Title: phat-4 (PHAryngeal gland Toxin-related) in Caenorhabditis elegans [O16424]

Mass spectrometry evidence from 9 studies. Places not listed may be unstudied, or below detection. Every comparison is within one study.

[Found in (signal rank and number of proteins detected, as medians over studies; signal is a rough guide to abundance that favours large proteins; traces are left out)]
whole body; rank 1400 of 5100 (3 studies, 1300 to 2400)
whole organism; rank 2000 of 3800 (2 studies, 1400 to 2600)
whole animal; rank 2400 of 4700 (2 studies, 2300 to 2500)
young adult; rank 3000 of 4900 (1 study)

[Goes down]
adult day 10 vs adult day 1, in single whole adult Caenorhabditis elegans worms: quantified only in Day 1 (n=10)
adult day 5 vs adult day 1, in single whole adult Caenorhabditis elegans worms: 2.4-fold (n=11)
day 5 vs day 1 of adulthood, wild type, in whole adult C. elegans worms: 1.7-fold (n=4)
daf-2(e1370) vs wild type, both at day 15 of adulthood, in whole adult C. elegans worms: 2.3-fold (n=4)